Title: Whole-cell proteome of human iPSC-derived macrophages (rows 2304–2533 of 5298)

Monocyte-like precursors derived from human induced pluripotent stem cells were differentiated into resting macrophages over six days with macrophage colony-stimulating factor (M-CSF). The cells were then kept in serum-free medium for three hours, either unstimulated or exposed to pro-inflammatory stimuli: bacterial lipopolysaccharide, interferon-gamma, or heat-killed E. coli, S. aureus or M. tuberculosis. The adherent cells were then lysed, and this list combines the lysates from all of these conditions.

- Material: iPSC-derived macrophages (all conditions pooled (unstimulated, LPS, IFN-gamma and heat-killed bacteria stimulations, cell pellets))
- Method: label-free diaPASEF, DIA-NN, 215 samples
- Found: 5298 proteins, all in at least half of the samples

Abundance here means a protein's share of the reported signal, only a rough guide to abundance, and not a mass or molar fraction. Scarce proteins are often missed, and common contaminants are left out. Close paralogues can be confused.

MBP: 61 ppm; PFKM: 61 ppm; FUS: 61 ppm; NUP205: 61 ppm; MPEG1: 61 ppm; RTN1: 61 ppm; ROCK1: 61 ppm; EMP3: 61 ppm; SPRYD7: 61 ppm; TUBA3C/TUBA3D: 61 ppm; SNRPB2: 61 ppm; FNTA: 61 ppm; TBL2: 61 ppm; SKIC3: 61 ppm; PDCD6: 60 ppm; MSRB2: 60 ppm; ARPIN: 60 ppm; TFAM: 60 ppm; WDR77: 60 ppm; ARHGAP6: 60 ppm; GYS1: 60 ppm; RAP1GDS1: 60 ppm; TMEM43: 60 ppm; HINT3: 60 ppm; VRK3: 60 ppm.
ADA: 60 ppm; SMARCE1: 60 ppm; PIK3C3: 60 ppm; OGT: 60 ppm; DMXL2: 60 ppm; SKIC8: 60 ppm; UNC119: 60 ppm; MGAT1: 60 ppm; MTMR14: 60 ppm; PRMT1: 60 ppm; BNIP1: 60 ppm; CARHSP1: 60 ppm; APBB1IP: 60 ppm; IFT27: 60 ppm; IKBIP: 59 ppm; CUL4B: 59 ppm; NEK7: 59 ppm; ESYT2: 59 ppm; HSD17B8: 59 ppm; TRAPPC1: 59 ppm; PIP4K2B: 59 ppm; UPP1: 59 ppm; PPP5C: 59 ppm; CD33: 59 ppm; APOBEC3C: 59 ppm.
NUP107: 59 ppm; RPS6KA1: 59 ppm; STX3: 59 ppm; LILRB2: 59 ppm; PQBP1: 59 ppm; NUDT3: 59 ppm; TRIP12: 59 ppm; ARF5: 59 ppm; FERMT2: 59 ppm; KIF1B: 59 ppm; MTREX: 59 ppm; LSG1: 58 ppm; PLIN2: 58 ppm; CYRIA: 58 ppm; LZTFL1: 58 ppm; STX4: 58 ppm; RNMT: 58 ppm; SNX11: 58 ppm; CDKN1A: 58 ppm; NUP50: 58 ppm; TRIOBP: 58 ppm; ALDH3B1: 58 ppm; DIDO1: 58 ppm; SYPL1: 58 ppm; VPS41: 58 ppm.
CASP8: 58 ppm; GSTM2: 58 ppm; GAS7: 58 ppm; TBCD: 58 ppm; BCLAF1: 58 ppm; SNW1: 58 ppm; STX11: 57 ppm; PNKP: 57 ppm; APAF1: 57 ppm; NCAPD2: 57 ppm; UNC93B1: 57 ppm; RAD21: 57 ppm; ACAP2: 57 ppm; PPP6R3: 57 ppm; APOOL: 57 ppm; PCTP: 57 ppm; UBL5: 57 ppm; CCAR1: 57 ppm; EHBP1L1: 57 ppm; LRMDA: 57 ppm; ARHGAP9: 57 ppm; STAT3: 57 ppm; CLEC5A: 57 ppm; RABEP1: 57 ppm; GRN: 57 ppm.
ABRACL: 57 ppm; VRK1: 57 ppm; TARS2: 57 ppm; PPP2R5E: 57 ppm; PTRH2: 57 ppm; FASTKD5: 57 ppm; GCLM: 57 ppm; FEN1: 57 ppm; TBCE: 57 ppm; UQCC2: 57 ppm; STT3A: 56 ppm; MRE11: 56 ppm; IK: 56 ppm; SF3B6: 56 ppm; SCAF4: 56 ppm; PIN1: 56 ppm; GSTZ1: 56 ppm; CD276: 56 ppm; TPD52: 56 ppm; CALD1: 56 ppm; STT3B: 56 ppm; FN3KRP: 56 ppm; ENY2: 56 ppm; LYPLAL1: 56 ppm; REL: 56 ppm.
NDUFAF2: 56 ppm; MRPL19: 56 ppm; CD28: 56 ppm; FBXO7: 56 ppm; OTULIN: 56 ppm; DOCK8: 56 ppm; ACP3: 56 ppm; NUDT14: 56 ppm; CDK17: 55 ppm; NPEPL1: 55 ppm; RNASEL: 55 ppm; PRKAB1: 55 ppm; NUP210: 55 ppm; PITRM1: 55 ppm; GLYR1: 55 ppm; PTGR2: 55 ppm; ACOT8: 55 ppm; RPA2: 55 ppm; HTT: 55 ppm; PCYOX1L: 55 ppm; VAMP3: 55 ppm; OVCA2: 55 ppm; SELENOF: 55 ppm; TK2: 55 ppm; MKI67: 55 ppm.
DDB2: 55 ppm; NUP43: 55 ppm; ISOC2: 55 ppm; ARL1: 55 ppm; TESC: 55 ppm; NRDC: 55 ppm; Putative uncharacterized protein FLJ37218 (Q8N1Y9): 55 ppm; COPS3: 55 ppm; MRPL14: 55 ppm; ACADSB: 55 ppm; HEATR3: 55 ppm; TSNAX: 55 ppm; KPNA1: 55 ppm; IGBP1: 54 ppm; GGA2: 54 ppm; RELA: 54 ppm; COMMD4: 54 ppm; SEL1L: 54 ppm; PMPCA: 54 ppm; IDH3B: 54 ppm; ARL2: 54 ppm; MTX1: 54 ppm; LACTB2: 54 ppm; ITPR2: 54 ppm; FHIP2A: 54 ppm.
CRBN: 54 ppm; CFAP20: 54 ppm; USP47: 54 ppm; NTAN1: 54 ppm; PTK2B: 54 ppm; EMC7: 54 ppm; MEMO1: 54 ppm; NAE1: 53 ppm; STX8: 53 ppm; XRCC1: 53 ppm; MRPL46: 53 ppm; LAMP3: 53 ppm; SNF8: 53 ppm; CTPS2: 53 ppm; SLC43A3: 53 ppm; AARS2: 53 ppm; BCKDK: 53 ppm; ABHD10: 53 ppm; BPNT2: 53 ppm; DIS3: 53 ppm; TRAPPC2L: 53 ppm; UBE2Z: 53 ppm; CDK11B: 53 ppm; HCCS: 53 ppm; FAM3C: 53 ppm.
JUNB: 53 ppm; GALNS: 53 ppm; SMARCB1: 53 ppm; RPA1: 53 ppm; EXOC2: 53 ppm; PDP1: 53 ppm; SLAIN2: 53 ppm; HTATIP2: 53 ppm; EMC8: 53 ppm; OAS1: 53 ppm; JPT2: 53 ppm; LGALS3BP: 53 ppm; CRTAP: 53 ppm; OGFR: 53 ppm; NEU1: 53 ppm; ZFR: 52 ppm; CLIP1: 52 ppm; MRPL13: 52 ppm; EFL1: 52 ppm; TRAPPC8: 52 ppm; OPLAH: 52 ppm; LSM12: 52 ppm; IWS1: 52 ppm; GSK3B: 52 ppm; MAPK9: 52 ppm.
DIP2B: 52 ppm; CPSF2: 52 ppm; POLDIP2: 52 ppm; CXCL1: 52 ppm; UBE4A: 52 ppm.